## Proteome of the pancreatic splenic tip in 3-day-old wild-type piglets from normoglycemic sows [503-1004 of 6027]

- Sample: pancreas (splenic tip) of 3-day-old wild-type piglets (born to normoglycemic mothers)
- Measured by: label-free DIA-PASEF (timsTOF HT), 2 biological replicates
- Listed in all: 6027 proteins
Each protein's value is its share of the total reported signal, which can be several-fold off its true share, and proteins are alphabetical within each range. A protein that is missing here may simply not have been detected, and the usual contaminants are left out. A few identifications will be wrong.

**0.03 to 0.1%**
- A0A8W4F6P2 – Ig-like domain-containing protein
- A0A8W4FHY5 – Ig-like domain-containing protein
- ADH5 – S-(hydroxymethyl)glutathione dehydrogenase
- AHNAK – AHNAK nucleoprotein
- ALYREF – Aly/REF export factor
- AMBP – Protein AMBP
- ANP32A – Acidic leucine-rich nuclear phosphoprotein 32 family member
- APMAP – Adipocyte plasma membrane-associated protein
- ARF5 – ADP-ribosylation factor
- ATP6V1A – H(+)-transporting two-sector ATPase
- BCAS1 – Brain enriched myelin associated protein 1
- CAPZB – F-actin-capping protein subunit beta
- CARHSP1 – Calcium regulated heat stable protein 1
- CCT4 – T-complex protein 1 subunit delta
- CCT5 – T-complex protein 1 subunit epsilon
- CCT7 – T-complex protein 1 subunit eta
- COL6A2 – Collagen type VI alpha 2 chain
- COL6A3 – Collagen type VI alpha 3 chain
- COMT – Catechol O-methyltransferase
- COPE – Coatomer subunit epsilon
- COX5B – Cytochrome c oxidase subunit 5B, mitochondrial
- CST3 – Cystatin C
- CTNNA1 – Catenin alpha-1
- CTNNB1 – Catenin beta-1
- CTRC – Chymotrypsin-C
- DCN – Decorin
- DERL3 – Derlin
- EIF1AX – Eukaryotic translation initiation factor 4C
- EIF3B – Eukaryotic translation initiation factor 3 subunit B
- EIF3F – Eukaryotic translation initiation factor 3 subunit F
- EIF3I – Eukaryotic translation initiation factor 3 subunit I
- ERGIC1 – Endoplasmic reticulum-Golgi intermediate compartment protein
- ERO1B – Endoplasmic reticulum oxidoreductase 1 beta
- EZR – Ezrin
- FDPS – Farnesyl pyrophosphate synthase
- FGG – Fibrinogen gamma chain
- GCAT – Glycine C-acetyltransferase
- GFUS – GDP-L-fucose synthase
- GNPNAT1 – Glucosamine 6-phosphate N-acetyltransferase
- GOT1 – Aspartate aminotransferase, cytoplasmic
- GPX4 – Phospholipid hydroperoxide glutathione peroxidase
- GRHPR – Glyoxylate and hydroxypyruvate reductase
- GSN – Gelsolin
- HDGF – Heparin binding growth factor
- HSDL2 – Hydroxysteroid dehydrogenase-like protein 2
- ITIH4 – Inter-alpha-trypsin inhibitor heavy chain 4
- KHDRBS1 – KH RNA binding domain containing, signal transduction associated 1
- LGALS1 – Galectin
- LOC100622780 – Thymopoietin
- LOC100739163 – glutathione transferase
- MAP2 – Microtubule-associated protein
- MATR3 – Matrin 3
- MLEC – Malectin
- MON2 – Protein MON2 homolog
- NACA – NAC-A/B domain-containing protein
- NAP1L1 – Nucleosome assembly protein 1 like 1
- NAXD – ATP-dependent (S)-NAD(P)H-hydrate dehydratase
- NCCRP1 – NCCRP1, F-box associated domain containing
- NDUFA4 – Cytochrome c oxidase subunit NDUFA4
- NDUFS1 – NADH-ubiquinone oxidoreductase 75 kDa subunit, mitochondrial
- NDUFV2 – NADH dehydrogenase [ubiquinone] flavoprotein 2, mitochondrial
- OLA1 – Obg-like ATPase 1
- PFKL – ATP-dependent 6-phosphofructokinase
- PGM2 – Phosphoglucomutase 2
- PGM3 – Phosphoacetylglucosamine mutase
- PGRMC2 – Progesterone receptor membrane component 2
- PHB2 – Prohibitin
- PNLIPRP2 – Pancreatic lipase-related protein 2
- PPP2R1A – Serine/threonine-protein phosphatase 2A 65 kDa regulatory subunit A alpha isoform
- PRPF19 – Pre-mRNA-processing factor 19
- PSMA4 – Proteasome subunit alpha type
- PSMB7 – Proteasome subunit beta type-7
- PSMC5 – 26S proteasome regulatory subunit 8
- RAB2A – Ras-related protein Rab-2A
- RBBP4 – RB binding protein 4, chromatin remodeling factor
- RPL13A – Large ribosomal subunit protein uL13
- RPL24 – Large ribosomal subunit protein eL24
- RPL27 – Large ribosomal subunit protein eL27
- RPL36A – Large ribosomal subunit protein eL42
- SDHA – Succinate dehydrogenase [ubiquinone] flavoprotein subunit, mitochondrial
- SEPTIN7 – Septin
- SET – SET nuclear proto-onco
- SNU13 – NHP2-like protein 1
- SPTAN1 – Spectrin alpha, non-erythrocytic 1
- SPTBN1 – Spectrin beta chain
- SRP68 – Signal recognition particle subunit SRP68
- STARD10 – StAR related lipid transfer domain containing 10
- TCP1 – T-complex protein 1 subunit alpha
- TMEM214 – Transmembrane protein 214
- TRIM28 – Tripartite motif containing 28
- TUBA8 – Tubulin alpha chain
- TUBB2B – Tubulin beta chain
- UBE2L3 – Ubiquitin conjugating enzyme E2 L3
- UFL1 – E3 UFM1-protein ligase 1
- UGGT1 – UDP-glucose glycoprotein glucosyltransferase 1
- UGP2 – UTP--glucose-1-phosphate uridylyltransferase
- UQCRC1 – Ubiquinol-cytochrome c reductase core protein 1
- YARS1 – Tyrosine--tRNA ligase

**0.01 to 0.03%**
- A0A287ADR1 – Glutathione S-transferase
- A0A5G2QZC6 – UBC core domain-containing protein
- A0A8W4F9I3 – Ig-like domain-containing protein
- AARS1 – Alanine--tRNA ligase
- ACAD9 – Acyl-CoA dehydrogenase family member 9
- ACADS – Short-chain specific acyl-CoA dehydrogenase, mitochondrial
- ACADSB – Short/branched chain specific acyl-CoA dehydrogenase, mitochondrial
- ACADVL – Very long-chain specific acyl-CoA dehydrogenase, mitochondrial
- ACAT1 – Acetyl-CoA acetyltransferase, mitochondrial
- ACAT2 – acetyl-CoA C-acetyltransferase
- ACTR3 – Actin-related protein 3
- ACY1 – Aminoacylase-1
- ADI1 – Acireductone dioxygenase
- AGPS – Alkylglycerone-phosphate synthase
- AGR2 – Anterior gradient 2, protein disulphide isomerase family member
- AHCYL1 – Adenosylhomocysteinase like 1
- AIFM1 – Apoptosis inducing factor mitochondria associated 1
- AIP – AH receptor-interacting protein
- AK1 – Adenylate kinase isoenzyme 1
- AK3 – GTP:AMP phosphotransferase AK3, mitochondrial
- AKR1B1 – Aldo-keto reductase family 1 member B1
- ALDH1L2 – 10-formyltetrahydrofolate dehydrogenase
- ALDH7A1 – Aldehyde dehydrogenase 7 family member A1
- ALG5 – dolichyl-phosphate beta-glucosyltransferase
- ANP32B – Acidic leucine-rich nuclear phosphoprotein 32 family member
- ANXA6 – Annexin
- ANXA7 – Annexin
- AP1B1 – AP complex subunit beta
- AP2A1 – AP-2 complex subunit alpha
- AP2B1 – AP complex subunit beta
- AP2M1 – AP-2 complex subunit mu
- APEX1 – DNA repair nuclease/redox regulator APEX1
- APOC3 – Apolipoprotein C-III
- APPL2 – Adaptor protein, phosphotyrosine interacting with PH domain and leucine zipper 2
- ARFGAP3 – ADP-ribosylation factor GTPase-activating protein 3
- ARL3 – ADP-ribosylation factor-like protein 3
- ARMC6 – Armadillo repeat containing 6
- ARPC2 – Arp2/3 complex 34 kDa subunit
- ARPC3 – Actin-related protein 2/3 complex subunit 3
- ARPC5 – Actin-related protein 2/3 complex subunit 5
- ATIC – Bifunctional purine biosynthesis protein ATIC
- ATP2B1 – Calcium-transporting ATPase
- ATP5F1D – ATP synthase F1 subunit delta
- ATP6V1B2 – Vacuolar proton pump subunit B
- ATP6V1E1 – V-type proton ATPase subunit E 1
- BCAP31 – B-cell receptor-associated protein
- BDH2 – Dehydrogenase/reductase SDR family member 6
- BLVRB – Biliverdin reductase B
- BPHL – Biphenyl hydrolase like
- BUB3 – Mitotic checkpoint protein BUB3
- C3 – Complement C3
- CALM2 – Calmodulin 1
- CALU – Calumenin
- CAND1 – Cullin-associated NEDD8-dissociated protein 1
- CAPN1 – Calpain-1 catalytic subunit
- CAPRIN1 – Cell cycle associated protein 1
- CASP3 – Caspase-3
- CASP6 – Caspase-6
- CAVIN1 – Caveolae associated protein 1
- CBR1 – Carbonyl reductase [NADPH] 1
- CCDC124 – Coiled-coil domain containing 124
- CCT2 – T-complex protein 1 subunit beta
- CD36 – Platelet glycoprotein 4
- CD81 – CD81 molecule
- CDA – Cytidine deaminase
- CDC37 – Hsp90 co-chaperone Cdc37
- CENPV – Centromere protein V
- CHGB – Secretogranin-1
- CHID1 – Chitinase domain-containing protein 1
- CISD1 – Iron-binding zinc finger CDGSH type domain-containing protein
- CISD2 – CDGSH iron-sulfur domain-containing protein 2
- CLDN7 – Claudin
- CLIC4 – Chloride intracellular channel protein
- CMBL – Carboxymethylenebutenolidase homolog
- CNDP2 – Cytosolic non-specific dipeptidase
- COL4A1 – Collagen type IV alpha 1 chain
- COPZ1 – Coatomer subunit zeta
- CORO1B – Coronin
- COX7A2 – Cytochrome c oxidase subunit 7A2, mitochondrial
- CPT1A – Carnitine palmitoyltransferase 1A
- CRYL1 – L-gulonate 3-dehydrogenase
- CSE1L – Exportin-2
- CSRP1 – Cysteine and glycine-rich protein 1
- CTBP1 – C-terminal binding protein 1
- CTNND1 – Catenin delta 1
- CUTA – CutA divalent cation tolerance homolog
- CYC1 – Cytochrome c1
- CYCS – Cytochrome c
- CYP2J35 – Cytochrome P450 2J2
- CZIB – CXXC motif containing zinc binding protein
- DARS1 – Aspartate--tRNA ligase, cytoplasmic
- DBI – Acyl-CoA-binding protein
- DCTN2 – Dynactin subunit 2
- DCXR – L-xylulose reductase
- DDC – Aromatic-L-amino-acid decarboxylase
- DDX1 – ATP-dependent RNA helicase DDX1
- DDX5 – Probable ATP-dependent RNA helicase DDX5
- DDX6 – RNA helicase
- DHDH – Trans-1,2-dihydrobenzene-1,2-diol dehydrogenase
- DHFR – Dihydrofolate reductase
- DHRS4 – Dehydrogenase/reductase SDR family member 4
- DHX15 – RNA helicase
- DLD – Dihydrolipoyl dehydrogenase, mitochondrial
- DLST – Dihydrolipoyllysine-residue succinyltransferase component of 2-oxoglutarate dehydrogenase complex, mitochondrial
- DNAJA2 – DnaJ heat shock protein family (Hsp40) member A2
- DNAJC2 – DnaJ homolog subfamily C member 2
- DNPEP – Aspartyl aminopeptidase
- DPEP1 – Dipeptidase 1
- DPM1 – Dolichol-phosphate mannosyltransferase subunit 1
- DPY30 – Protein dpy-30 homolog
- DPYSL2 – Dihydropyrimidinase-related protein 2
- DRG1 – Developmentally-regulated GTP-binding protein 1
- DSTN – Destrin
- DYNC1H1 – Dynein cytoplasmic 1 heavy chain 1
- DYNLRB1 – Dynein light chain roadblock
- EDF1 – Endothelial differentiation related factor 1
- EHD2 – EH domain containing 2
- EIF2S3 – Eukaryotic translation initiation factor 2 subunit 3
- EIF3C – Eukaryotic translation initiation factor 3 subunit C
- EIF3E – Eukaryotic translation initiation factor 3 subunit E
- EIF3H – Eukaryotic translation initiation factor 3 subunit H
- EIF3J – Eukaryotic translation initiation factor 3 subunit J
- EIF3L – Eukaryotic translation initiation factor 3 subunit L
- EIF5 – Eukaryotic translation initiation factor 5
- EIF6 – Eukaryotic translation initiation factor 6
- ELAPOR1 – Endosome-lysosome associated apoptosis and autophagy regulator 1
- ELOC – Elongin-C
- ELP1 – Elongator complex protein 1
- EPHX1 – Epoxide hydrolase 1
- EPPK1 – Epiplakin
- ERLEC1 – Endoplasmic reticulum lectin
- ERLIN2 – Erlin
- ETF1 – Eukaryotic peptide chain release factor subunit 1
- ETHE1 – ETHE1 persulfide dioxygenase
- F11R – Junctional adhesion molecule A
- FAAH – Fatty-acid amide hydrolase 1
- FABP4 – Fatty acid-binding protein, adipocyte
- FABP5 – Fatty acid-binding protein 5
- FAH – Fumarylacetoacetase
- FAM136A – Protein FAM136A
- FARSB – phenylalanine--tRNA ligase
- FASN – Fatty acid synthase
- FBN1 – Fibrillin 1
- FGB – Fibrinogen beta chain
- FH – Fumarate hydratase, mitochondrial
- FLNA – Filamin A
- FLNB – Filamin B
- FMO3 – Dimethylaniline monooxygenase
- FUBP1 – Far upstream element binding protein 1
- G3BP1 – G3BP stress granule assembly factor 1
- GALK2 – Galactokinase 2
- GALM – Galactose mutarotase
- GATD3 – Glutamine amidotransferase class 1 domain containing 3
- GBE1 – 1,4-alpha-glucan branching enzyme
- GC – Vitamin D-binding protein
- GCN1 – GCN1 activator of EIF2AK4
- GDI1 – Rab GDP dissociation inhibitor
- GET3 – Guided entry of tail-anchored proteins factor 3, ATPase
- GLG1 – Golgi apparatus protein 1
- GLRX – Glutaredoxin-1
- GLUD1 – Glutamate dehydrogenase 1, mitochondrial
- GMDS – GDP-mannose 4,6-dehydratase
- GMPPB – Mannose-1-phosphate guanylyltransferase catalytic subunit beta
- GNB1 – Guanine nucleotide-binding protein G(I)/G(S)/G(T) subunit beta-1
- GNB4 – G protein subunit beta 4
- GNE – Glucosamine (UDP-N-acetyl)-2-epimerase/N-acetylmannosamine kinase
- GSR – Glutathione reductase
- GSS – Glutathione synthetase
- GSTK1 – Glutathione S-transferase kappa
- H1-10 – H1.10 linker histone
- HARS1 – Histidine--tRNA ligase, cytoplasmic
- HAT1 – Histone acetyltransferase type B catalytic subunit
- HIBADH – 3-hydroxyisobutyrate dehydrogenase, mitochondrial
- HID1 – HID1 domain containing
- HNRNPDL – Heterogeneous nuclear ribonucleoprotein D-like isoform a
- HNRNPH1 – Heteroous nuclear ribonucleoprotein H1
- HNRNPH3 – Heterogeneous nuclear ribonucleoprotein H3
- HSPA13 – Heat shock 70 kDa protein 13
- HSPA4 – Heat shock 70 kDa protein 4
- HSPG2 – Heparan sulfate proteoglycan 2
- IDH3A – Isocitrate dehydrogenase [NAD] subunit alpha, mitochondrial
- IGF2BP3 – Insulin like growth factor 2 mRNA binding protein 3
- ILF2 – Interleukin enhancer-binding factor 2
- ILVBL – 2-hydroxyacyl-CoA lyase 2
- IMPA1 – Inositol-1-monophosphatase
- IMPDH2 – Inosine-5'-monophosphate dehydrogenase
- IPO5 – Importin 5
- IQGAP1 – IQ motif containing GTPase activating protein 1
- ISOC2 – Isochorismatase domain containing 2
- ITGB1 – Integrin beta-1
- JPT2 – Jupiter microtubule associated homolog 2
- KARS1 – Lysine--tRNA ligase
- KIF5B – Kinesin-like protein
- KNG1 – Kininogen 1
- KRT7 – Keratin, type II cytoskeletal 7
- LAMP1 – Lysosomal associated membrane protein 1
- LASP1 – LIM and SH3 domain protein 1
- LCP1 – Lymphocyte cytosolic protein 1
- LMNB2 – Lamin-B2
- LOC100153899 – Serpin domain-containing protein
- LOC100515166 – IF rod domain-containing protein
- LOC100624590 – RNA helicase
- LOC100738684 – Malignant T-cell-amplified sequence
- LOC110262034 – GOLD domain-containing protein
- LOC396684 – Serpin domain-containing protein
- LUC7L2 – RNA-binding protein Luc7-like
- LYPLA1 – Acyl-protein thioesterase 1
- MACROD1 – Mono-ADP ribosylhydrolase 1
- MAP4 – Microtubule-associated protein
- MARCKS – Myristoylated alanine-rich C-kinase substrate
- MARS1 – Methionine--tRNA ligase, cytoplasmic
- MAT2A – S-adenosylmethionine synthase
- MCM2 – DNA replication licensing factor MCM2
- MCM3 – DNA replication licensing factor MCM3
- MCM4 – DNA replication licensing factor MCM4
- MCM5 – DNA replication licensing factor MCM5
- MCM6 – DNA replication licensing factor MCM6
- MCM7 – DNA replication licensing factor MCM7
- MGAT1 – Alpha-1,3-mannosyl-glycoprotein 2-beta-N-acetylglucosaminyltransferase
- MICOS13 – MICOS complex subunit MIC13
- MOGS – Mannosyl-oligosaccharide glucosidase
- MTCH1 – Mitochondrial carrier 1
- MVP – Major vault protein
- MYBBP1A – MYB binding protein 1a
- NAP1L4 – Nucleosome assembly protein 1 like 4
- NAPA – NSF attachment protein alpha
- NAXE – NAD(P)H-hydrate epimerase
- NDRG1 – Protein NDRG1
- NDRG2 – Protein NDRG2
- NDUFA2 – NADH dehydrogenase [ubiquinone] 1 alpha subcomplex subunit 2
- NDUFA9 – NADH dehydrogenase [ubiquinone] 1 alpha subcomplex subunit 9, mitochondrial
- NDUFB1 – NADH dehydrogenase [ubiquinone] 1 beta subcomplex subunit 1
- NDUFB10 – NADH dehydrogenase [ubiquinone] 1 beta subcomplex subunit 10
- NDUFB11 – NADH dehydrogenase [ubiquinone] 1 beta subcomplex subunit 11, mitochondrial
- NDUFB3 – NADH dehydrogenase [ubiquinone] 1 beta subcomplex subunit 3
- NDUFS3 – NADH dehydrogenase [ubiquinone] iron-sulfur protein 3, mitochondrial
- NLN – Neurolysin, mitochondrial
- NNT – proton-translocating NAD(P)(+) transhydrogenase
- NOP56 – Nucleolar protein 56
- NOP58 – NOP58 ribonucleoprotein
- NPEPPS – Aminopeptidase
- NUDC – Nuclear migration protein nudC
- NUDT5 – ADP-sugar pyrophosphatase isoform 1
- NUMA1 – Nuclear mitotic apparatus protein 1
- OTUB1 – Ubiquitin thioesterase
- PAK2 – non-specific serine/threonine protein kinase
- PCNA – Proliferating cell nuclear antigen
- PCYOX1 – Prenylcysteine oxidase 1
- PDCD4 – Programmed cell death protein 4
- PDCD5 – Programmed cell death 5
- PDCD6IP – Programmed cell death 6 interacting protein
- PDHA1 – Pyruvate dehydrogenase E1 component subunit alpha
- PDIA5 – Protein disulfide isomerase family A member 5
- PDXDC1 – Pyridoxal dependent decarboxylase domain containing 1
- PGD – 6-phosphogluconate dehydrogenase, decarboxylating
- PGM1 – Phosphoglucomutase-1
- PHPT1 – 14 kDa phosphohistidine phosphatase
- PLEC – Plectin
- PLGRKT – Plasminogen receptor with a C-terminal lysine
- PLP2 – Proteolipid protein 2
- PML – PML nuclear body scaffold
- PODN – Sterol carrier protein 2
- PPP1CA – Serine/threonine-protein phosphatase
- PPP1CB – Serine/threonine-protein phosphatase PP1-beta catalytic subunit
- PPP1R7 – Protein phosphatase 1 regulatory subunit 7
- PPT1 – Palmitoyl-protein thioesterase 1
- PREB – Prolactin regulatory element-binding protein
- PREP – Prolyl endopeptidase
- PRMT1 – type I protein arginine methyltransferase
- PRRC1 – Proline rich coiled-coil 1
- PSAP – Prosaposin
- PSAT1 – Phosphoserine aminotransferase
- PSMA1 – Proteasome subunit alpha type
- PSMA2 – Proteasome subunit alpha type
- PSMA3 – Proteasome subunit alpha type
- PSMA7 – Proteasome subunit alpha type
- PSMB1 – Proteasome subunit beta
- PSMB2 – Proteasome subunit beta
- PSMB3 – Proteasome subunit beta
- PSMB4 – Proteasome subunit beta
- PSMC1 – 26S protease regulatory subunit 4
- PSMC2 – 26S proteasome regulatory subunit 7
- PSMC3 – Proteasome 26S subunit, ATPase 3
- PSMC6 – Proteasome 26S subunit, ATPase 6
- PSMD1 – 26S proteasome non-ATPase regulatory subunit 1
- PSMD11 – 26S proteasome non-ATPase regulatory subunit 11
- PSMD12 – 26S proteasome non-ATPase regulatory subunit 12
- PSMD14 – Proteasome 26S subunit, non-ATPase 14
- PSMD2 – 26S proteasome non-ATPase regulatory subunit 2
- PSMD4 – 26S proteasome non-ATPase regulatory subunit 4
- PSMD6 – 26S proteasome non-ATPase regulatory subunit 6
- PSMD7 – Proteasome 26S subunit, non-ATPase 7
- PSME1 – Proteasome activator complex subunit 1
- PSME2 – Proteasome activator complex subunit 2
- PTGES3 – Prostaglandin E synthase 3
- PURB – Purine rich element binding protein B
- PYCR3 – Pyrroline-5-carboxylate reductase
- RAB10 – Ras-related protein Rab-10
- RAB18 – Ras-related protein Rab-18
- RAB1B – small monomeric GTPase
- RAB5A – Ras-related protein Rab-5A
- RAB6A – RAB6A, member RAS onco family
- RALY – RALY heteroous nuclear ribonucleoprotein
- RANBP1 – RAN binding protein 1
- RAP1B – small monomeric GTPase
- RBBP7 – Histone-binding protein RBBP7
- RBM14 – RNA binding motif protein 14
- RBM39 – RNA binding motif protein 39
- RCC2 – Regulator of chromosome condensation 2
- RDH11 – Retinol dehydrogenase 11
- REEP5 – Receptor expression-enhancing protein
- RGN – Regucalcin
- RHOB – RHOB
- RNH1 – Ribonuclease inhibitor
- RNPS1 – RNA-binding protein with serine-rich domain 1
- RPA1 – Replication protein A subunit
- RPL17 – Large ribosomal subunit protein uL22
- RPL18A – Large ribosomal subunit protein eL20
- RPL28 – Large ribosomal subunit protein eL28
- RPL35 – Large ribosomal subunit protein uL29
- RPL38 – Large ribosomal subunit protein eL38
- RTCB – RNA-splicing ligase RtcB homolog
- RTRAF – RNA transcription, translation and transport factor protein
- RUVBL1 – RuvB-like helicase
- RUVBL2 – RuvB-like helicase
- S100A12 – Protein S100-A12
- SARNP – SAP domain-containing ribonucleoprotein
- SCFD1 – Sec1 family domain containing 1
- SDF2L1 – Stromal cell derived factor 2 like 1
- SDHC – Succinate dehydrogenase cytochrome b560 subunit, mitochondrial
- SEC11C – Signal peptidase complex catalytic subunit SEC11
- SEC13 – Protein SEC13 homolog
- SEC24C – SEC24 homolog C, COPII coat complex component
- SELENOM – Selenoprotein M
- SERPINB1 – Leukocyte elastase inhibitor
- SERPINC1 – Antithrombin-III
- SETD3 – protein-histidine N-methyltransferase
- SF3B3 – Splicing factor 3B subunit 3
- SF3B5 – Splicing factor 3B subunit 5
- SGPL1 – sphinganine-1-phosphate aldolase
- SGTA – Small glutamine rich tetratricopeptide repeat co-chaperone alpha
- SH3GL1 – SH3 domain containing GRB2 like 1, endophilin A2
- SLC25A1 – Citrate transport protein
- SLC25A13 – Solute carrier family 25 member 13
- SLC25A22 – Mitochondrial glutamate carrier 1
- SLC25A4 – ADP/ATP translocase
- SLC3A2 – Solute carrier family 3 member 2
- SLC7A1 – Cationic amino acid transporter-1
- SLK – non-specific serine/threonine protein kinase
- SNRNP70 – U1 small nuclear ribonucleoprotein 70 kDa
- SNRPF – Sm protein F
- SPAG8 – Sperm associated antigen 8
- SPR – Sepiapterin reductase
- SQOR – Sulfide quinone oxidoreductase
- SRI – Sorcin
- SRRM2 – Serine/arginine repetitive matrix 2
- STAT1 – Signal transducer and activator of transcription
- STAT3 – Signal transducer and activator of transcription 3
- STRBP – Spermatid perinuclear RNA-binding protein
- STT3B – dolichyl-diphosphooligosaccharide--protein glycotransferase
- SUPT6H – Transcription elongation factor spt6
- TAGLN – Transgelin
- TARS1 – threonine--tRNA ligase
- TBCA – Tubulin-specific chaperone A
- TBL2 – Transducin beta like 2
- TDH – L-threonine 3-dehydrogenase, mitochondrial
- TFG – Trafficking from ER to golgi regulator
- THRAP3 – Thyroid hormone receptor associated protein 3
- THUMPD1 – THUMP domain containing 1
- TIAL1 – TIA1 cytotoxic granule associated RNA binding protein like 1
- TIMM9 – Mitochondrial import inner membrane translocase subunit
- TLN1 – Talin 1
- TLN2 – Talin 2
- TM9SF3 – Transmembrane 9 superfamily member
- TMED4 – Transmembrane p24 trafficking protein 4
- TMED6 – Transmembrane emp24 domain-containing protein 6
- TMEM109 – Transmembrane protein 109
- TMEM268 – V-type proton ATPase subunit G
- TMLHE – Trimethyllysine dioxygenase, mitochondrial
- TMSB10 – Thymosin beta-10
- TPD52L2 – TPD52 like 2
- TPM4 – Tropomyosin alpha-4 chain
- TRIP10 – Thyroid hormone receptor interactor 10
- TRMT112 – Multifunctional methyltransferase subunit TRM112-like protein
- TSN – Translin
- U2AF2 – Splicing factor U2AF subunit
- UAP1 – UDP-N-acetylglucosamine pyrophosphorylase 1
- UBE2M – Ubiquitin conjugating enzyme E2 M
- UBQLN2 – Ubiquilin 2
- UBQLN4 – Ubiquilin 4
- UFC1 – Ubiquitin-fold modifier-conjugating enzyme 1
- UQCRC2 – Ubiquinol-cytochrome c reductase core protein 2
- UQCRFS1 – Ubiquinol-cytochrome c reductase, Rieske iron-sulfur polypeptide 1
- UQCRQ – Cytochrome b-c1 complex subunit 8
- USP39 – ubiquitinyl hydrolase 1
- USP5 – Ubiquitin carboxyl-terminal hydrolase
- VAMP2 – Vesicle-associated membrane protein 2
- VAMP3 – Vesicle-associated membrane protein 3
- VAPA – Vesicle-associated membrane protein-associated protein A
- VPS29 – Vacuolar protein sorting-associated protein 29
- VPS35 – Vacuolar protein sorting-associated protein 35
- VPS4B – Vacuolar protein sorting 4 homolog B
- XPO5 – Exportin 5
- YWHAB – 14-3-3 protein beta/alpha